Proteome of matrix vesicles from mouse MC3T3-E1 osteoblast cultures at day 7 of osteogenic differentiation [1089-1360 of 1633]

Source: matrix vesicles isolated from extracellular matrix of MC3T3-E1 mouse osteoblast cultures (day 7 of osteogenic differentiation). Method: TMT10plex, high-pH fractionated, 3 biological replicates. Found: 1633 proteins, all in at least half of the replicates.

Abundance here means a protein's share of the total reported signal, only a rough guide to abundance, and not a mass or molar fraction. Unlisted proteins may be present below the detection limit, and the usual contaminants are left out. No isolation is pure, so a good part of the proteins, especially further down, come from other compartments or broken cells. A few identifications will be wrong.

Rank,Symbol,Protein name,Amount (ppm),Annotated in
1089,Ddx19a,ATP-dependent RNA helicase DDX19A,38,cytoplasm and nucleus
1090,Ezr,Ezrin,38,apical cell membrane and cell projection
1091,Fmn1,Formin-1,38,nucleus and cytoplasm
1092,Pnkp,Bifunctional polynucleotide phosphatase/kinase,38,nucleus
1093,Npr2,Atrial natriuretic peptide receptor 2,38,cell membrane
1094,Sf3b1,Splicing factor 3B subunit 1,38,nucleus
1095,Ssbp1,"Single-stranded DNA-binding protein, mitochondrial",38,mitochondrion
1096,Efr3a,Protein EFR3 homolog A,38,cell membrane and cytoplasm
1097,Ppp1cb,Serine/threonine-protein phosphatase PP1-beta catalytic subunit,37,cytoplasm and nucleus
1098,Swap70,Switch-associated protein 70,37,cytoplasm and cell membrane
1099,Wdr6,tRNA (34-2'-O)-methyltransferase regulator WDR6,37,cytoplasm
1100,Paics,Bifunctional phosphoribosylaminoimidazole carboxylase/phosphoribosylaminoimidazole succinocarboxamide synthetase,37,
1101,Tgfbr2,TGF-beta receptor type-2,37,cell membrane and membrane raft
1102,Plpp3,Phospholipid phosphatase 3,37,cell membrane and basolateral cell membrane
1103,Inppl1,"Phosphatidylinositol 3,4,5-trisphosphate 5-phosphatase 2",37,cytoplasm and cytosol
1104,Raet1e,Retinoic acid early-inducible protein 1-epsilon,37,cell membrane
1105,Rheb,GTP-binding protein Rheb,37,endomembrane system and lysosome
1106,Ckap5,Cytoskeleton-associated protein 5,37,cytoplasm and cytoskeleton
1107,Adam10,Disintegrin and metalloproteinase domain-containing protein 10,36,cell membrane and Golgi
1108,Acta2,"Actin, aortic smooth muscle",36,cytoplasm and cytoskeleton
1109,Pip4k2a,Phosphatidylinositol 5-phosphate 4-kinase type-2 alpha,36,cell membrane and nucleus
1110,Pcca,"Propionyl-CoA carboxylase alpha chain, mitochondrial",36,mitochondrion
1111,Eif3c,Eukaryotic translation initiation factor 3 subunit C,36,cytoplasm
1112,H2-K1,"H-2 class I histocompatibility antigen, K-B alpha chain",36,membrane
1113,Atp6v1h,V-type proton ATPase subunit H,36,cytoplasmic vesicle and clathrin-coated vesicle membrane
1114,Aco2,"Aconitate hydratase, mitochondrial",36,mitochondrion
1115,Mrps25,Small ribosomal subunit protein mS25,36,mitochondrion
1116,Yars1,"Tyrosine--tRNA ligase, cytoplasmic",36,cytoplasm and nucleus
1117,Vps13c,Intermembrane lipid transfer protein VPS13C,35,mitochondrion and lipid droplet
1118,Apip,Methylthioribulose-1-phosphate dehydratase,35,cytoplasm
1119,Extl3,Exostosin-like 3,35,endoplasmic reticulum and Golgi
1120,Zmpste24,CAAX prenyl protease 1 homolog,35,endoplasmic reticulum and nucleus
1121,Ampd2,AMP deaminase 2,35,
1122,Erp44,Endoplasmic reticulum resident protein 44,35,endoplasmic reticulum
1123,Plcg1,"1-phosphatidylinositol 4,5-bisphosphate phosphodiesterase gamma-1",35,cell projection and lamellipodium
1124,Strn,Striatin,35,cytoplasm and membrane
1125,Trappc3,Trafficking protein particle complex subunit 3,35,Golgi and endoplasmic reticulum
1126,Ubr4,E3 ubiquitin-protein ligase UBR4,35,cytoplasm and cytoskeleton
1127,Fah,Fumarylacetoacetase,35,
1128,Srp14,Signal recognition particle 14 kDa protein,34,cytoplasm
1129,Dera,Deoxyribose-phosphate aldolase,34,cytoplasm and cytoplasmic granule
1130,Ddr2,Discoidin domain-containing receptor 2,34,cell membrane
1131,Vps36,Vacuolar protein-sorting-associated protein 36,34,cytoplasm and endosome
1132,Piezo1,Piezo-type mechanosensitive ion channel component 1,34,endoplasmic reticulum and cell membrane
1133,Bax,Apoptosis regulator BAX,34,mitochondrion and cytoplasm
1134,Spr,Sepiapterin reductase,34,cytoplasm
1135,Nampt,Nicotinamide phosphoribosyltransferase,34,nucleus and cytoplasm
1136,Flot1,Flotillin-1,33,cell membrane and endosome
1137,Abr,Active breakpoint cluster region-related protein,33,cell projection and dendritic spine
1138,Hs2st1,Heparan sulfate 2-O-sulfotransferase 1,33,Golgi
1139,Rabgap1,Rab GTPase-activating protein 1,33,cytoplasm and cytosol
1140,Ubr2,E3 ubiquitin-protein ligase UBR2,33,nucleus and chromosome
1141,Pcyox1,Prenylcysteine oxidase 1,33,lysosome
1142,Cycs,"Cytochrome c, somatic",33,mitochondrion
1143,Psme1,Proteasome activator complex subunit 1,33,
1144,Slc44a2,Choline transporter-like protein 2,33,cell membrane and mitochondrion
1145,Cops4,COP9 signalosome complex subunit 4,33,cytoplasm and nucleus
1146,Uba6,Ubiquitin-like modifier-activating enzyme 6,32,
1147,Rpl10l,Large ribosomal subunit protein uL16-like,32,cytoplasm
1148,Tnfrsf10b,Tumor necrosis factor receptor superfamily member 10B,32,membrane
1149,Pi4k2a,Phosphatidylinositol 4-kinase type 2-alpha,32,Golgi and membrane raft
1150,Cars1,"Cysteine--tRNA ligase, cytoplasmic",32,cytoplasm
1151,Dlat,"Dihydrolipoyllysine-residue acetyltransferase component of pyruvate dehydrogenase complex, mitochondrial",32,mitochondrion
1152,Taok3,Serine/threonine-protein kinase TAO3,32,cytoplasm and cell membrane
1153,Macroh2a2,Core histone macro-H2A.2,32,nucleus and chromosome
1154,Pdgfra,Platelet-derived growth factor receptor alpha,32,cell membrane and cell projection
1155,Mrpl39,Large ribosomal subunit protein mL39,32,mitochondrion
1156,Gas7,Growth arrest-specific protein 7,32,cytoplasm
1157,Lss,Lanosterol synthase,32,endoplasmic reticulum
1158,Maoa,Amine oxidase [flavin-containing] A,32,mitochondrion
1159,Myh14,Myosin-14,32,
1160,Itm2b,Integral membrane protein 2B,32,Golgi and cell membrane
1161,Slc7a5,Large neutral amino acids transporter small subunit 1,32,apical cell membrane and cell membrane
1162,Aldh3a2,Aldehyde dehydrogenase family 3 member A2,32,membrane and microsome membrane
1163,Gtpbp4,GTP-binding protein 4,31,nucleus and nucleolus
1164,Mrps30,Large ribosomal subunit protein mL65,31,mitochondrion
1165,Map1lc3b,Microtubule-associated protein 1 light chain 3 beta,31,cytoplasmic vesicle and autophagosome membrane
1166,Qsox2,Sulfhydryl oxidase 2,31,membrane
1167,Hspa1l,Heat shock 70 kDa protein 1-like,31,
1168,Sorcs2,VPS10 domain-containing receptor SorCS2,31,cell membrane and cell projection
1169,Gsdmd,Gasdermin-D,31,cytoplasm and cytosol
1170,Cdk5,Cyclin-dependent kinase 5,31,nucleus and cytoplasm
1171,Smpdl3b,Acid sphingomyelinase-like phosphodiesterase 3b,31,secreted and cell membrane
1172,Myo1e,Unconventional myosin-Ie,31,cytoplasm and cell junction
1173,Obsl1,Obscurin-like protein 1,30,cytoplasm and perinuclear region
1174,Tcirg1,V-type proton ATPase subunit a,30,
1175,Emc1,ER membrane protein complex subunit 1,30,endoplasmic reticulum
1176,Matn2,Matrilin-2,30,secreted
1177,Elob,Elongin-B,30,nucleus
1178,Pdcd6,Programmed cell death protein 6,30,endoplasmic reticulum and cytoplasmic vesicle
1179,Cacybp,Calcyclin-binding protein,30,nucleus and cytoplasm
1180,Npc1,NPC intracellular cholesterol transporter 1,30,late endosome membrane and lysosome
1181,Akr1a1,Aldo-keto reductase family 1 member A1,30,cytoplasm and cytosol
1182,Chuk,Inhibitor of nuclear factor kappa-B kinase subunit alpha,30,cytoplasm and nucleus
1183,Mrpl13,Large ribosomal subunit protein uL13m,29,mitochondrion
1184,Fhip2a,FHF complex subunit HOOK interacting protein 2A,29,
1185,Ipo7,Importin-7,29,cytoplasm and nucleus
1186,Ogdhl,oxoglutarate dehydrogenase (succinyl-transferring),29,
1187,Skic3,Superkiller complex protein 3,29,cytoplasm and nucleus
1188,Oaf,Out at first protein homolog,29,
1189,Sqstm1,Sequestosome-1,29,cytoplasmic vesicle and autophagosome
1190,Adam9,Disintegrin and metalloproteinase domain-containing protein 9,29,cell membrane
1191,Gpx4,Phospholipid hydroperoxide glutathione peroxidase GPX4,29,mitochondrion and cytoplasm
1192,Hars1,"Histidine--tRNA ligase, cytoplasmic",29,cytoplasm
1193,Ptpn11,Tyrosine-protein phosphatase non-receptor type 11,29,cytoplasm
1194,Sepsecs,O-phosphoseryl-tRNA(Sec) selenium transferase,29,cytoplasm
1195,Tollip,Toll-interacting protein,29,cytoplasm and endosome
1196,Eif6,Eukaryotic translation initiation factor 6,29,cytoplasm and nucleus
1197,Asl,Argininosuccinate lyase,29,
1198,Mapre1,Microtubule-associated protein RP/EB family member 1,28,cytoplasm and cytoskeleton
1199,Galnt1,Polypeptide N-acetylgalactosaminyltransferase 1,28,Golgi and secreted
1200,Myorg,Myogenesis-regulating glycosidase,28,nucleus and endoplasmic reticulum
1201,Nid1,Nidogen-1,28,secreted and extracellular space
1202,Shmt2,"Serine hydroxymethyltransferase, mitochondrial",28,mitochondrion and cytoplasm
1203,Lama4,Laminin subunit alpha-4,28,secreted and extracellular space
1204,Akr1b8,Aldose reductase-related protein 2,28,cytoplasm
1205,Wasf2,Actin-binding protein WASF2,28,cytoplasm and cytoskeleton
1206,Ap3d1,AP-3 complex subunit delta-1,28,cytoplasm and Golgi
1207,Sec13,Protein SEC13 homolog,28,cytoplasmic vesicle and copii-coated vesicle membrane
1208,Col1a2,Collagen alpha-2(I) chain,28,secreted and extracellular space
1209,Shmt1,"Serine hydroxymethyltransferase, cytosolic",28,cytoplasm
1210,Tgfbr1,TGF-beta receptor type-1,27,cell membrane and cell junction
1211,Wnt5a,Protein Wnt-5a,27,secreted and extracellular space
1212,Pdap1,28 kDa heat- and acid-stable phosphoprotein,27,
1213,Gapdh,Glyceraldehyde-3-phosphate dehydrogenase,27,cytoplasm and cytosol
1214,Atp9b,Probable phospholipid-transporting ATPase IIB,27,Golgi
1215,Dock1,Dedicator of cytokinesis protein 1,27,cytoplasm and membrane
1216,Man2c1,Alpha-mannosidase 2C1,27,cytoplasm
1217,Cacna2d1,Voltage-dependent calcium channel subunit alpha-2/delta-1,27,membrane and cell membrane
1218,Hapln1,Hyaluronan and proteoglycan link protein 1,27,secreted and extracellular space
1219,Snrnp200,U5 small nuclear ribonucleoprotein 200 kDa helicase,27,nucleus
1220,Gulp1,PTB domain-containing engulfment adapter protein 1,27,cytoplasm
1221,Pla2r1,Secretory phospholipase A2 receptor,27,cell membrane and secreted
1222,Slc15a4,Solute carrier family 15 member 4,27,lysosome and endosome membrane
1223,Stat5a,Signal transducer and activator of transcription 5A,27,cytoplasm and nucleus
1224,Rab12,Ras-related protein Rab-12,27,recycling endosome membrane and lysosome
1225,Lin7c,Protein lin-7 homolog C,27,cell membrane and basolateral cell membrane
1226,Gmps,GMP synthase [glutamine-hydrolyzing],27,cytoplasm and cytosol
1227,Lum,Lumican,26,secreted and extracellular space
1228,Cops6,COP9 signalosome complex subunit 6,26,cytoplasm and nucleus
1229,Tspan9,Tetraspanin-9,26,membrane
1230,Rab21,Ras-related protein Rab-21,26,endoplasmic reticulum and Golgi
1231,Chsy1,Chondroitin sulfate synthase 1,26,Golgi and secreted
1232,Ptpa,Serine/threonine-protein phosphatase 2A activator,26,cytoplasm and nucleus
1233,Qdpr,Dihydropteridine reductase,26,
1234,Ephb3,Ephrin type-B receptor 3,26,cell membrane and cell projection
1235,Ppp1cc,Serine/threonine-protein phosphatase PP1-gamma catalytic subunit,26,cytoplasm and nucleus
1236,Ptpn23,Tyrosine-protein phosphatase non-receptor type 23,26,nucleus and cytoplasm
1237,Tnpo3,Transportin-3,26,nucleus and cytoplasm
1238,Fcsk,L-fucose kinase,26,
1239,Mrps6,Small ribosomal subunit protein bS6m,25,mitochondrion
1240,Tmem63b,Mechanosensitive cation channel TMEM63B,25,cell membrane and endoplasmic reticulum
1241,Rbp1,Retinol-binding protein 1,25,cytoplasm and lipid droplet
1242,Ssc5d,Soluble scavenger receptor cysteine-rich domain-containing protein SSC5D,25,secreted and cytoplasm
1243,Hnrnpul1,Heterogeneous nuclear ribonucleoprotein U-like protein 1,25,nucleus
1244,Uqcrc2,"Cytochrome b-c1 complex subunit 2, mitochondrial",25,mitochondrion
1245,Grhpr,Glyoxylate reductase/hydroxypyruvate reductase,25,
1246,Iqsec1,IQ motif and SEC7 domain-containing protein 1,25,cytoplasm and nucleus
1247,Nbas,Neuroblastoma-amplified sequence,25,
1248,Mov10,Putative helicase MOV-10,25,cytoplasm and p-body
1249,Hyou1,Hypoxia up-regulated protein 1,25,endoplasmic reticulum
1250,Nomo1,BOS complex subunit NOMO1,25,endoplasmic reticulum
1251,Aldh1l2,Mitochondrial 10-formyltetrahydrofolate dehydrogenase,24,mitochondrion
1252,Macf1,"Microtubule-actin cross-linking factor 1, isoforms 1/2/3/4",24,cytoplasm and cytoskeleton
1253,Amdhd2,N-acetylglucosamine-6-phosphate deacetylase,24,
1254,Mesd,LRP chaperone MESD,24,endoplasmic reticulum
1255,Glod4,Glyoxalase domain-containing protein 4,24,mitochondrion
1256,Cisd2,CDGSH iron-sulfur domain-containing protein 2,24,endoplasmic reticulum and mitochondrion
1257,Hnrnpd,Heterogeneous nuclear ribonucleoprotein D0,24,nucleus and cytoplasm
1258,Mrpl58,Large ribosomal subunit protein mL62,24,mitochondrion
1259,Snx3,Sorting nexin-3,24,early endosome and cytoplasmic vesicle
1260,Arl1,ADP-ribosylation factor-like protein 1,24,Golgi and membrane
1261,Kpnb1,Importin subunit beta-1,24,cytoplasm and nucleus
1262,Usp7,Ubiquitin carboxyl-terminal hydrolase 7,24,nucleus and cytoplasm
1263,Ubtd2,Ubiquitin domain-containing protein 2,23,cytoplasm
1264,Acp1,Low molecular weight phosphotyrosine protein phosphatase,23,cytoplasm
1265,Dars1,"Aspartate--tRNA ligase, cytoplasmic",23,cytoplasm
1266,Nup43,Nucleoporin Nup43,23,chromosome and centromere
1267,Sgcb,Beta-sarcoglycan,23,cell membrane and sarcolemma
1268,Skic2,Superkiller complex protein 2,23,nucleus and cytoplasm
1269,Ruvbl2,RuvB-like 2,23,nucleus and nucleoplasm
1270,Pvr,Poliovirus receptor,23,
1271,Tnpo2,Transportin-2,23,cytoplasm and nucleus
1272,Mthfd1,"C-1-tetrahydrofolate synthase, cytoplasmic",23,cytoplasm
1273,Prrc1,Protein PRRC1,23,Golgi and cytoplasm
1274,Adgrl2,Adhesion G protein-coupled receptor L2,23,postsynaptic cell membrane
1275,Ubb,Polyubiquitin-B,23,cytoplasm and nucleus
1276,Nup85,Nuclear pore complex protein Nup85,23,nucleus and nuclear pore complex
1277,Ctsl,Procathepsin L,23,lysosome and apical cell membrane
1278,Cops2,COP9 signalosome complex subunit 2,23,cytoplasm and nucleus
1279,Plbd2,Putative phospholipase B-like 2,23,lysosome
1280,Trmt1l,tRNA (guanine(27)-N(2))-dimethyltransferase,23,nucleus and nucleolus
1281,Rab3gap1,Rab3 GTPase-activating protein catalytic subunit,23,cytoplasm and endoplasmic reticulum
1282,Cul5,Cullin-5,23,nucleus
1283,Gmfb,Glia maturation factor beta,22,
1284,Nudc,Nuclear migration protein nudC,22,cytoplasm and cytoskeleton
1285,Ifi204,Interferon-activable protein 204,22,nucleus and nucleolus
1286,Mypn,Myopalladin,22,cytoplasm and nucleus
1287,Vps4a,Vacuolar protein sorting-associated protein 4A,22,late endosome membrane and midbody
1288,Srsf4,Serine/arginine-rich splicing factor 4,22,nucleus
1289,Eif3e,Eukaryotic translation initiation factor 3 subunit E,22,cytoplasm and nucleus
1290,Mrpl11,Large ribosomal subunit protein uL11m,22,mitochondrion
1291,Dctn2,Dynactin subunit 2,22,cytoplasm and cytoskeleton
1292,Eif1a,Eukaryotic translation initiation factor 1A,22,cytoplasm
1293,Polr2i,DNA-directed RNA polymerase II subunit RPB9,22,nucleus and nucleolus
1294,Dhrs1,Dehydrogenase/reductase SDR family member 1,22,endoplasmic reticulum
1295,Nagpa,N-acetylglucosamine-1-phosphodiester alpha-N-acetylglucosaminidase,22,Golgi
1296,Dynll2,"Dynein light chain 2, cytoplasmic",22,cytoplasm and cytoskeleton
1297,Cd47,Leukocyte surface antigen CD47,22,cell membrane
1298,Pld1,Phospholipase D1,22,cytoplasm and perinuclear region
1299,Ipo4,Importin-4,21,cytoplasm and nucleus
1300,Trio,Triple functional domain protein,21,cytoplasm and cell projection
1301,Arhgef2,Rho guanine nucleotide exchange factor 2,21,cytoplasm and cytoskeleton
1302,Cotl1,Coactosin-like protein,21,cytoplasm and cytoskeleton
1303,Csnk2b,Casein kinase II subunit beta,21,nucleus
1304,Uxs1,UDP-glucuronic acid decarboxylase 1,21,Golgi
1305,Ctsb,Cathepsin B,21,lysosome and melanosome
1306,Ppp2r5e,Serine/threonine-protein phosphatase 2A 56 kDa regulatory subunit epsilon isoform,21,cytoplasm
1307,Mark2,Serine/threonine-protein kinase MARK2,21,cell membrane and lateral cell membrane
1308,Birc6,Dual E2 ubiquitin-conjugating enzyme/E3 ubiquitin-protein ligase BIRC6,21,Golgi and endosome
1309,Adam15,Disintegrin and metalloproteinase domain-containing protein 15,21,endomembrane system and cell junction
1310,Hnrnpf,Heterogeneous nuclear ribonucleoprotein F,21,nucleus and nucleoplasm
1311,Acsl4,Long-chain-fatty-acid--CoA ligase 4,21,mitochondrion and peroxisome
1312,Eif2b5,Translation initiation factor eIF2B subunit epsilon,21,cytoplasm and cytosol
1313,Slc1a5,Neutral amino acid transporter B(0),21,cell membrane and melanosome
1314,Mapk3,Mitogen-activated protein kinase 3,21,cytoplasm and nucleus
1315,Atp11c,Phospholipid-transporting ATPase 11C,21,cell membrane and endoplasmic reticulum
1316,Psmb9,Proteasome subunit beta type-9,21,cytoplasm and nucleus
1317,P4ha1,Prolyl 4-hydroxylase subunit alpha-1,21,endoplasmic reticulum
1318,Sap18,Histone deacetylase complex subunit SAP18,21,nucleus and cytoplasm
1319,Wdfy1,WD repeat and FYVE domain-containing protein 1,21,early endosome
1320,Cpne8,Copine-8,21,
1321,Galk1,Galactokinase,20,
1322,Slc20a2,Sodium-dependent phosphate transporter 2,20,cell membrane and apical cell membrane
1323,Napg,Gamma-soluble NSF attachment protein,20,membrane and Golgi
1324,Nap1l1,Nucleosome assembly protein 1-like 1,20,nucleus and cytoplasm
1325,Ermp1,Endoplasmic reticulum metallopeptidase 1,20,endoplasmic reticulum
1326,Acp2,Lysosomal acid phosphatase,20,lysosome
1327,Arsb,Arylsulfatase B,20,lysosome and cell surface
1328,Col5a1,Collagen alpha-1(V) chain,20,secreted and extracellular space
1329,Nt5c2,Cytosolic purine 5'-nucleotidase,20,cytoplasm and cytosol
1330,Bag1,BAG family molecular chaperone regulator 1,20,nucleus and cytoplasm
1331,Adamts4,A disintegrin and metalloproteinase with thrombospondin motifs 4,20,secreted and extracellular space
1332,Cnp,"2',3'-cyclic-nucleotide 3'-phosphodiesterase",20,membrane and melanosome
1333,Tuba4a,Tubulin alpha-4A chain,20,cytoplasm and cytoskeleton
1334,Vps52,Vacuolar protein sorting-associated protein 52 homolog,20,Golgi and endosome membrane
1335,Scara5,Scavenger receptor class A member 5,20,cell membrane
1336,Ube2o,(E3-independent) E2 ubiquitin-conjugating enzyme UBE2O,20,cytoplasm and nucleus
1337,Tex264,Testis-expressed protein 264 homolog,20,endoplasmic reticulum and cytoplasmic vesicle
1338,Vps26a,Vacuolar protein sorting-associated protein 26A,20,cytoplasm and endosome membrane
1339,Atxn10,Ataxin-10,20,cytoplasm and perinuclear region
1340,Mvk,Mevalonate kinase,19,cytoplasm and peroxisome
1341,Pop1,"Processing of 1, ribonuclease P/MRP family, (S. cerevisiae)",19,
1342,Utp18,U3 small nucleolar RNA-associated protein 18 homolog,19,nucleus and nucleolus
1343,Dctn3,Dynactin subunit 3,19,cytoplasm and cytoskeleton
1344,Ankfy1,Rabankyrin-5,19,cytoplasm and endosome membrane
1345,Copz2,Coatomer subunit zeta-2,19,cytoplasm and cytosol
1346,Vps37b,Vacuolar protein sorting-associated protein 37B,19,late endosome membrane
1347,Brox,BRO1 domain-containing protein BROX,19,nucleus
1348,Myadm,Myeloid-associated differentiation marker,19,membrane
1349,Akr1b7,Aldo-keto reductase family 1 member B7,19,cytoplasm
1350,Sec24b,"Sec24-related gene family, member B (S. cerevisiae)",19,
1351,C4b,Complement C4-B,19,secreted and cell surface
1352,Cops5,COP9 signalosome complex subunit 5,19,cytoplasm and cytosol
1353,Stat1,Signal transducer and activator of transcription 1,18,cytoplasm and nucleus
1354,Ergic3,Endoplasmic reticulum-Golgi intermediate compartment protein 3,18,endoplasmic reticulum and Golgi
1355,Rcc2,Protein RCC2,18,nucleus and nucleolus
1356,Rab9a,Ras-related protein Rab-9A,18,cell membrane and endoplasmic reticulum
1357,Snx6,Sorting nexin-6,18,early endosome membrane and cytoplasmic vesicle
1358,Usp15,Ubiquitin carboxyl-terminal hydrolase 15,18,cytoplasm and nucleus
1359,Sart3,"Spliceosome associated factor 3, U4/U6 recycling protein",18,nucleus and nucleoplasm
1360,Fut8,"Alpha-(1,6)-fucosyltransferase",18,Golgi